Sus scrofa Glucosidase 2 subunit beta (PRKCSH)

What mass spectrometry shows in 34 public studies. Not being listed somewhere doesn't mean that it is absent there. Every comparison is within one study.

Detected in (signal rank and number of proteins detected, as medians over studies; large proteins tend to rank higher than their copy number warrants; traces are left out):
endometrium [rank 270 of 5100 (1 study)]
pancreas [rank 310 of 6500 (2 studies, 240 to 380)]
pancreatic ductal organoids [rank 360 of 8300 (1 study)]
anterior pituitary cells [rank 320 of 6400 (1 study)]
ileum [rank 250 of 3300 (1 study)]
jejunum [rank 280 of 3500 (1 study)]
bladder urothelium [rank 140 of 490 (1 study)]
granulosa cells [rank 390 of 3700 (2 studies, 180 to 610)]
IPEC-J2 cells (Sus scrofa with Salmonella enterica) [rank 310 of 2100 (1 study)]
skeletal muscle [rank 190 of 780 (1 study)]
IPEC-J2 cells [rank 320 of 2000 (1 study)]
duodenum [rank 420 of 3500 (1 study)]
liver [rank 450 of 3700 (2 studies, 410 to 490)]
stomach fundus [rank 360 of 2400 (1 study)]
breast [rank 360 of 2200 (1 study)]
lung [rank 520 of 4600 (1 study)]
airway leukocytes [rank 390 of 2400 (1 study)]
distal colon [rank 450 of 3200 (1 study)]
stomach pylorus [rank 450 of 3000 (1 study)]
oocytes [rank 340 of 1700 (1 study)]
heart left ventricle [rank 530 of 3500 (1 study)]
cecum [rank 540 of 3500 (1 study)]
peripheral blood mononuclear cells [rank 520 of 2800 (1 study)]
lung [rank 640 of 4200 (2 studies, 500 to 780)]
pituitary gland [rank 850 of 6400 (1 study)]
lung lower lobe [rank 660 of 3200 (1 study)]
kidney [rank 690 of 3300 (1 study)]
lung upper lobe [rank 670 of 2900 (1 study)]
articular cartilage [rank 320 of 520 (1 study)]
proximal colon [rank 830 of 3500 (1 study)]
left ventricle [rank 1000 of 5000 (1 study)]
caudate nucleus [rank 1100 of 5100 (1 study)]
left atrium [rank 1100 of 5200 (1 study)]
right ventricle [rank 1100 of 5000 (1 study)]
right atrium [rank 1200 of 5200 (1 study)]
fermented sausage (Sus scrofa with Lactococcus lactis) [rank 740 of 1900 (1 study)]
cerebral cortex [rank 1200 of 4600 (1 study)]
jejunum (Sus scrofa domesticus with Porcine epidemic diarrhea virus) [rank 660 of 1300 (1 study)]
glomerulus [rank 720 of 1400 (1 study)]
longissimus dorsi muscle [rank 1500 of 5100 (1 study)]
jejunum [rank 820 of 1300 (1 study)]
skeletal muscle [rank 1400 of 3000 (1 study)]
vocal fold [rank 1000 of 1600 (1 study)]

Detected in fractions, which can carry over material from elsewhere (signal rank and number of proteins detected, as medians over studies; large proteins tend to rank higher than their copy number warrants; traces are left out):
seminal plasma, extracellular vesicles [rank 270 of 1200 (1 study)]
liver, microsomes [rank 460 of 1800 (1 study)]

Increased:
skeletal muscle (tibialis cranialis) of 3.5-month-old pigs; Duchenne muscular dystrophy model (DMD exon 52 deletion) vs wild type: 2x (n=3)